Mus musculus SAGA-associated factor 29 (Sgf29)

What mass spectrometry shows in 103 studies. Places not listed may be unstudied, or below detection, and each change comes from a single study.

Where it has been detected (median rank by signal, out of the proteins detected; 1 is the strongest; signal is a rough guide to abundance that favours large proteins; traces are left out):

  small intestine; rank 1800 of 6900 (1 study)
  mini-oocytes; rank 1800 of 6000 (1 study)
  MII oocytes; rank 1900 of 5200 (2 studies, 1400 to 2400)
  full-grown oocytes; rank 1900 of 4200 (1 study)
  late 1-cell embryo; rank 2200 of 5200 (2 studies, 2100 to 2400)
  late 2-cell embryo; rank 2300 of 5200 (2 studies, 2000 to 2700)
  morula; rank 2200 of 4300 (2 studies, 2000 to 2400)
  hepatoma cells; rank 3400 of 8600 (1 study)
  pancreatic cancer cells; rank 3400 of 7100 (1 study)
  pluripotent stem cells; rank 3400 of 7000 (1 study)
  thymus; rank 3700 of 7900 (2 studies, 2800 to 4500)
  cerebral cortex; rank 2800 of 4600 (2 studies, 1400 to 4200)
  E0771 cells; rank 3200 of 6000 (1 study)
  posterior presomitic mesoderm; rank 3700 of 7800 (1 study)
  colon epithelial cells; rank 2900 of 4700 (1 study)
  femur; rank 3300 of 6200 (1 study)
  B cells; rank 3700 of 7500 (1 study)
  embryonic stem cells; rank 3200 of 5500 (16 studies, middle half 2400 to 3700)
  Hoxb8 progenitor cells; rank 3000 of 4800 (1 study)
  muscle stem cells; rank 3500 of 5800 (2 studies, 2200 to 4700)
  blastocyst; rank 3300 of 5200 (2 studies, 2900 to 3600)
  testis; rank 4200 of 8400 (3 studies, 3600 to 6100)
  activated CD4+ T cells; rank 3200 of 4800 (1 study)
  embryonic cerebral cortex; rank 3600 of 6200 (2 studies, 3200 to 4100)
  retina; rank 3800 of 6800 (2 studies, 3600 to 4000)
  CD8+ T cells; rank 3900 of 6900 (8 studies, middle half 3600 to 4300)
  colon; rank 4600 of 9400 (2 studies, 4000 to 5100)
  blood myeloid cells; rank 3700 of 6000 (1 study)
  IMG microglial cells; rank 4200 of 7700 (2 studies, 3500 to 4900)
  colon epithelium (Mus musculus with Citrobacter rodentium); rank 3800 of 6300 (1 study)
  glomerulus; rank 3800 of 6300 (1 study)
  ovary; rank 4300 of 7900 (1 study)
  microglia; rank 4100 of 7000 (3 studies, 2800 to 6200)
  CD4+ T cells; rank 4200 of 7200 (4 studies, 3500 to 5200)
  J774A.1 cells; rank 3800 of 5900 (1 study)
  mIMCD3 cells; rank 3700 of 5400 (1 study)
  spermatocytes; rank 4200 of 7000 (1 study)
  mast cells; rank 4100 of 6600 (1 study)
  lung adenocarcinoma cells; rank 3800 of 5500 (1 study)
  T cells; rank 4400 of 7400 (1 study)
  jejunum; rank 4500 of 7600 (2 studies, 2700 to 6200)
  pancreas; rank 4600 of 7900 (1 study)
  neuroblastoma tumor; rank 4700 of 8200 (2 studies, 3900 to 5400)
  round spermatids; rank 4100 of 6100 (2 studies, 3700 to 4500)
  forearm bone; rank 4200 of 6400 (1 study)
  pelvis; rank 4100 of 6100 (1 study)
  immortalized bone marrow-derived macrophages; rank 4200 of 6300 (1 study)
  γδT17 cells; rank 4200 of 6100 (1 study)
  liver; rank 4600 of 7200 (3 studies, 2700 to 5400)
  embryo head; rank 4700 of 7400 (1 study)
  embryonic fibroblasts; rank 5000 of 8200 (3 studies, 4500 to 5600)
  lymph node T cells; rank 4600 of 7000 (1 study)
  blood progenitor cells; rank 5000 of 8300 (1 study)
  spleen; rank 5000 of 8100 (3 studies, 3500 to 5100)
  somites; rank 4900 of 7500 (1 study)
  lung; rank 5300 of 8800 (4 studies, 4500 to 5700)
  Hepa 1-6 cells; rank 5000 of 7800 (1 study)
  anterior presomitic mesoderm; rank 5000 of 7500 (1 study)
  striatum; rank 5900 of 8800 (1 study)
  brain; rank 6900 of 10000 (2 studies, 6600 to 7300)

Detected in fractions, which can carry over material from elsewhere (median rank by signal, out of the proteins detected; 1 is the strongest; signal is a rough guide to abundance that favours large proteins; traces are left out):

  embryonic stem cells, nucleus; rank 1500 of 6700 (1 study)

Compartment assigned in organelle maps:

  nuclear chromatin; E14TG2a cells
  chromatin; E14TG2a cells

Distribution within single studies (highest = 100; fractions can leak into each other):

  late 2-cell embryo 100, 4-cell embryo 91, late 1-cell embryo 90, MII oocytes 70, down to blastocyst 47
  fractions of neural stem cells: nucleus 100, whole 32, cytosol 20

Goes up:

  Myc knockout vs control, in splenic follicular B cells from mice, sorted and activated in culture with anti-IgM and IL-4 for 24 h: 1.8x (n=3)
  activated vs naive, in primary B cells from mouse lymph nodes: 1.8x (n=3)
  valinomycin vs vehicle, in mouse NIH-3T3 fibroblasts: quantified only in Valinomycin (n=3)
  round spermatids vs late diplotene spermatocytes, in sorted male germ cells from mouse testis: 3.7x (n=3)

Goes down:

  TLR9 ligand added vs none, in wild-type B cells stimulated with anti-IgM and anti-CD40, in splenic CD23+ B cells from mice, purified and stimulated in vitro: 1.3x (n=4)
  TLR9 ligand added vs none, in Rock1 knockout B cells stimulated with anti-IgM and anti-CD40, in splenic CD23+ B cells from mice, purified and stimulated in vitro: 1.4x (n=4)
  anti-CD40 + IL-4 (40 h) vs naive, in B cells purified from lymph nodes of adult C57BL/6 mice: 1.7x (n=3)
  anti-IgM + anti-CD40 + IL-4 (40 h) vs naive, in B cells purified from lymph nodes of adult C57BL/6 mice: 1.5x (n=3)
  anti-IgM + IL-4 (40 h) vs naive, in B cells purified from lymph nodes of adult C57BL/6 mice: 1.8x (n=3)
  Compound 27 Elovl1 inhibitor (7 days) vs vehicle, in membrane fraction of bone marrow cells from INR leukemic mice co-cultured with bone marrow endothelial cells: 2.6x (n=3)
  4 weeks vs 1 week of age, in brain of C57BL/6J mice: 1.6x (n=9)
  CYLD-deficient vs wild-type, day 3 of reprogramming, in mouse embryonic fibroblasts and early iPSC colonies during reprogramming with Yamanaka factors: 2.5x (n=3)
  day 3 vs day 0 of reprogramming, CYLD-deficient, in mouse embryonic fibroblasts and early iPSC colonies during reprogramming with Yamanaka factors: 2.1x (n=3)
  medium from Atg7 knockout adipocytes vs medium from wild type adipocytes, both on high-fat diet, in medium conditioned for 24 h by gonadal white adipose tissue adipocytes from high-fat-diet-fed mice: 1.6x (n=4)
  day 4 neutrophils vs day 0 progenitors, control cells, in neutrophils differentiated from mouse Hoxb8 cells for 4 days vs mouse Hoxb8 cell-derived progenitors, before differentiation: 2.4x (n=3)
  late 1-cell embryos vs MII oocytes, in late 1-cell embryos of B6D2F1 mice vs metaphase II oocytes of B6D2F1 mice: 2.2x (n=2)
  IgE and IL-33 vs untreated, in cultured primary mouse mast cells: 1.6x (n=4)
  IL-4 and IL-33 vs untreated, in cultured primary mouse mast cells: 1.7x (n=4)
  IgE, IL-4 and IL-33 vs untreated, in cultured primary mouse mast cells: 2.1x (n=4)
  zygotene vs leptotene spermatocytes, in sorted male germ cells from mouse testis: 2.1x (n=3)

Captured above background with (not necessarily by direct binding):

  HA-IKZF1 wild-type pull-down vs control cells pull-down, in anti-HA pull-downs from mouse B3 pre-B cells: quantified only in IKZF1 wild type (n=3)

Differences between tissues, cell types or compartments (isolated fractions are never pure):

  distal vs proximal colon epithelium, in Mus musculus: 1.8x lower (n=4)
  nucleus vs whole cell input, in mouse neural stem cells: 3.2x higher (n=4)
  nucleus vs cytosol, in mouse neural stem cells: 5x higher (n=4)